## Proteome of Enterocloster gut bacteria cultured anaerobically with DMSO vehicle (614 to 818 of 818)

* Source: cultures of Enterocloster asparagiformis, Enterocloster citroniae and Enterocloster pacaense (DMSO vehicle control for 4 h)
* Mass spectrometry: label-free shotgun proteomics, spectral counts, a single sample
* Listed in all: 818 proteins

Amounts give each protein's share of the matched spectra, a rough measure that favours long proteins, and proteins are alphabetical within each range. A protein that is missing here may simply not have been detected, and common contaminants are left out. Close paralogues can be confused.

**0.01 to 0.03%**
gene,name
A0AA41FCV8,UDP-galactopyranose mutase
ABID13_000099,DNA-binding transcriptional LysR family regulator
ABID13_000105,Nuclease-associated modular DNA-binding 1 domain-containing protein
ABID13_000128,Autoinducer 2 (AI-2) kinase
ABID13_000174,Anaerobic sulfite reductase subunit A
ABID13_000407,Simple sugar transport system ATP-binding protein
ABID13_000469,FMN-binding glutamate synthase family protein
ABID13_000506,ABC-2 type transport system ATP-binding protein
ABID13_000527,Amidohydrolase family protein
ABID13_000651,C_GCAxxG_C_C family probable redox protein
ABID13_000676,D-cysteine desulfhydrase family pyridoxal phosphate-dependent enzyme
ABID13_000715,Cof subfamily protein (Haloacid dehalogenase superfamily)
ABID13_000774,P-type Cu(+) transporter
ABID13_000784,Xanthine dehydrogenase accessory factor
ABID13_001005,DegV family EDD domain-containing protein
ABID13_001014,Galactokinase
ABID13_001016,Nicotinate phosphoribosyltransferase
ABID13_001051,Pyrimidine-nucleoside phosphorylase
ABID13_001066,ATP-binding cassette domain-containing protein
ABID13_001173,DNA polymerase III subunit alpha
ABID13_001201,Efflux RND transporter periplasmic adaptor subunit
ABID13_001308,2-hydroxy-3-oxopropionate reductase
ABID13_001357,Glutamine--fructose-6-phosphate aminotransferase [isomerizing]
ABID13_001418,Molecular chaperone Hsp90
ABID13_001541,ATP-binding cassette domain-containing protein
ABID13_001553,Ribosome biogenesis GTPase A
ABID13_001579,PhoH-like protein
ABID13_001733,AAA+ superfamily ATPase
ABID13_001760,Uncharacterized protein
ABID13_001772,Glycogen operon protein
ABID13_002049,ABC transporter substrate-binding protein
ABID13_002247,Energy-coupling factor transporter ATP-binding protein EcfA2
ABID13_002323,Cell wall-binding protein
ABID13_002327,Nucleoside-diphosphate-sugar epimerase
ABID13_002328,2-C-methyl-D-erythritol 4-phosphate cytidylyltransferase
ABID13_002329,CDP-glycerol--glycerophosphate glycerophosphotransferase
ABID13_002365,Tagaturonate reductase
ABID13_002399,Aminotransferase
ABID13_002400,DNA-binding Lrp family transcriptional regulator
ABID13_002493,Multiple sugar transport system substrate-binding protein
ABID13_002504,LysM domain-containing protein
ABID13_002543,tRNA A37 threonylcarbamoyladenosine dehydratase
ABID13_002559,Dihydroxyacetone kinase-like protein
ABID13_002563,Glycerol-3-phosphate dehydrogenase
ABID13_002721,Molybdate transport system substrate-binding protein
ABID13_002764,YhcH/YjgK/YiaL family protein
ABID13_002771,Gluconate 5-dehydrogenase
ABID13_002772,YhcH/YjgK/YiaL family protein
ABID13_002862,Type II secretion system protein
ABID13_002998,GntR family transcriptional regulator
ABID13_003154,Basic membrane protein A
ABID13_003162,Alcohol dehydrogenase YqhD (Iron-dependent ADH family)
ABID13_003197,Peptide/nickel transport system substrate-binding protein
ABID13_003244,ArsR family transcriptional regulator
ABID13_003307,ADP-ribose pyrophosphatase
ABID13_003374,CRISPR-associated protein Csd2
ABID13_003476,NAD(P)H-dependent oxidoreductase subunit E
ABID13_003538,dUTP diphosphatase
ABID13_003548,Iron(III) transport system substrate-binding protein
ABID13_003632,Nucleoid-associated protein ABID13_003632
ABID13_003653,Probable nitronate monooxygenase
ABID13_004068,3-dehydro-L-gulonate 2-dehydrogenase
ABID13_004123,PTS fructose transporter subunit IIC
ABID13_004185,Orotate phosphoribosyltransferase
ABID13_004589,ABC-type sugar transport system substrate-binding protein
ABID13_004655,23S rRNA (Uracil-5-)-methyltransferase RumA
ABID13_004717,Stage 0 sporulation protein A homolog
ABID13_004727,Bifunctional oligoribonuclease/PAP phosphatase NrnA
ABID13_004907,ABC transporter substrate-binding protein
ABID13_005247,S-DNA-T family DNA segregation ATPase FtsK/SpoIIIE
ABID13_005259,Zn-dependent membrane protease YugP
ABID13_005270,Lactoylglutathione lyase
ABID13_005305,Tripartite-type tricarboxylate transporter receptor subunit TctC
ABID13_005307,Mannonate dehydratase
ABID13_005673,Aminotransferase
ABID13_005678,ATP-binding cassette subfamily F protein 3
ahpC,Alkyl hydroperoxide reductase C
argF,Ornithine carbamoyltransferase
aroA,3-phosphoshikimate 1-carboxyvinyltransferase
aroK,Shikimate kinase
bcp,thioredoxin-dependent peroxiredoxin
coaD,Phosphopantetheine adenylyltransferase
coaX,Type III pantothenate kinase
deoB,Phosphopentomutase
deoC,Deoxyribose-phosphate aldolase
dgoD,Galactonate dehydratase
dnaG,DNA primase
efp,Elongation factor P
folD,Bifunctional protein FolD
gatB,Aspartyl/glutamyl-tRNA(Asn/Gln) amidotransferase subunit B
glgP,"Alpha-1,4 glucan phosphorylase"
gmk,Guanylate kinase
gndA,"6-phosphogluconate dehydrogenase, decarboxylating"
GPL26_01495,Uncharacterized protein
GPL26_01745,ATP-binding cassette domain-containing protein
GPL26_03830,AAA family ATPase
GPL26_04560,M28 family peptidase
GPL26_06890,ATPase involved in DNA repair
GPL26_06940,adenosylhomocysteine nucleosidase
GPL26_08010,histidine kinase
GPL26_08040,Cyclic-di-AMP phosphodiesterase
GPL26_09420,Sodium ion-translocating decarboxylase subunit beta
GPL26_10795,ABC transporter substrate-binding protein
GPL26_12900,Ribonucleoside triphosphate reductase
GPL26_16020,ABC transporter substrate-binding protein
GPL26_18595,Membrane dipeptidase
GPL26_18770,HPr family phosphocarrier protein
GPL26_21485,MarR family transcriptional regulator
GPL26_25795,NAD(P)-binding protein
GPL26_29640,Choline-binding protein
gpsA,Glycerol-3-phosphate dehydrogenase
hisB,Imidazoleglycerol-phosphate dehydratase
hisI,Histidine biosynthesis bifunctional protein HisIE
infC,Translation initiation factor IF-3
ispE,4-diphosphocytidyl-2-C-methyl-D-erythritol kinase
jag,RNA-binding protein KhpB
lepA,Elongation factor 4
metF,Methylenetetrahydrofolate reductase
modA,Molybdate ABC transporter substrate-binding protein
mtnA,Methylthioribose-1-phosphate isomerase
murA,UDP-N-acetylglucosamine 1-carboxyvinyltransferase
murF,UDP-N-acetylmuramoyl-tripeptide--D-alanyl-D-alanine ligase
murG,UDP-N-acetylglucosamine--N-acetylmuramyl-(pentapeptide) pyrophosphoryl-undecaprenol N-acetylglucosamine transferase
mutL,DNA mismatch repair protein MutL
mutS2,Endonuclease MutS2
nusB,Transcription antitermination protein NusB
nusG,Transcription termination/antitermination protein NusG
pap,Polyphosphate:AMP phosphotransferase
pflA,Pyruvate formate-lyase-activating enzyme
pknB,non-specific serine/threonine protein kinase
plsX,Phosphate acyltransferase
potA,Spermidine/putrescine import ATP-binding protein PotA
prfB,Peptide chain release factor 2
pyrK,"Dihydroorotate dehydrogenase B (NAD(+)), electron transfer subunit"
queA,S-adenosylmethionine:tRNA ribosyltransferase-isomerase
rbfA,Ribosome-binding factor A
rnr,Ribonuclease R
rplT,Large ribosomal subunit protein bL20
rpoN,RNA polymerase factor sigma-54
sepF,Cell division protein SepF
trpB,Tryptophan synthase beta chain
tsaB,tRNA (Adenosine(37)-N6)-threonylcarbamoyltransferase complex dimerization subunit type 1 TsaB
WMQ36_00065,Uroporphyrinogen decarboxylase family protein
WMQ36_00300,Extracellular solute-binding protein
WMQ36_00555,Heavy-metal chelation domain-containing protein
WMQ36_00605,DUF6465 family protein
WMQ36_02385,ABC transporter ATP-binding protein
WMQ36_03985,TRAP transporter substrate-binding protein
WMQ36_04650,Efflux RND transporter permease subunit
WMQ36_04725,V-type ATPase subunit
WMQ36_06255,Fructose-specific PTS transporter subunit EIIC
WMQ36_07430,"Alpha-1,4 glucan phosphorylase"
WMQ36_07905,SDR family oxidoreductase
WMQ36_07920,SPFH domain-containing protein
WMQ36_07975,SIS domain-containing protein
WMQ36_08100,ABC transporter ATP-binding protein
WMQ36_08525,Stage 0 sporulation protein A homolog
WMQ36_08965,N-acetylmuramoyl-L-alanine amidase family protein
WMQ36_09655,PRD domain-containing protein
WMQ36_10455,Uncharacterized protein
WMQ36_10850,L-fucose/L-arabinose isomerase family protein
WMQ36_11125,Lactonase family protein
WMQ36_11830,dCMP deaminase family protein
WMQ36_11850,VanW family protein
WMQ36_12155,Type I CRISPR-associated protein Cas7
WMQ36_14450,nitrogenase
WMQ36_14635,SufD family Fe-S cluster assembly protein
WMQ36_14745,Bifunctional 2-keto-4-hydroxyglutarate aldolase/2-keto-3-deoxy-6-phosphogluconate aldolase
WMQ36_14760,Uncharacterized protein
WMQ36_16215,Aldose 1-epimerase
WMQ36_16750,Acyl-CoA dehydratase activase-related protein
WMQ36_16970,QueT transporter family protein
WMQ36_17035,PTS fructose transporter subunit EIIC
WMQ36_17160,UPF0597 protein WMQ36_17160
WMQ36_17495,N-acetylmuramoyl-L-alanine amidase family protein
WMQ36_17750,ABC transporter permease
WMQ36_18190,PH domain-containing protein
WMQ36_18870,Aspartokinase
WMQ36_18950,DUF4317 domain-containing protein
WMQ36_19670,Dihydroxyacetone kinase subunit DhaK
WMQ36_19805,O-acetylhomoserine aminocarboxypropyltransferase/cysteine synthase family protein
WMQ36_21035,Lipoprotein
WMQ36_21050,Insulinase family protein
WMQ36_21090,MBL fold metallo-hydrolase
WMQ36_21610,RbsD/FucU domain-containing protein
WMQ36_21725,DUF917 family protein
WMQ36_21930,DAK2 domain-containing protein
WMQ36_24750,Homoserine dehydrogenase
WMQ36_25020,Stage 0 sporulation protein A homolog
WMQ36_25140,Valine--tRNA ligase
WMQ36_25490,ABC-ATPase domain-containing protein
WMQ36_25870,Fumarylacetoacetate hydrolase family protein
WMQ36_26045,YhcH/YjgK/YiaL family protein
WMQ36_26485,Glutamate synthase subunit beta
WMQ36_26685,Isocitrate dehydrogenase
WMQ36_26880,Amidohydrolase
WMQ36_28100,Site-specific tyrosine recombinase
WMQ36_28170,GTP pyrophosphokinase family protein
WMQ36_28785,Molecular chaperone Hsp90
WMQ36_29450,Ribonucleoside triphosphate reductase
WMQ36_29890,Mannitol dehydrogenase family protein
WMQ36_29905,Sulfide/dihydroorotate dehydrogenase-like FAD/NAD-binding protein
WMQ36_30230,PhoH-like protein
WMQ36_30295,Argininosuccinate lyase
xdhC,Xanthine dehydrogenase subunit XdhC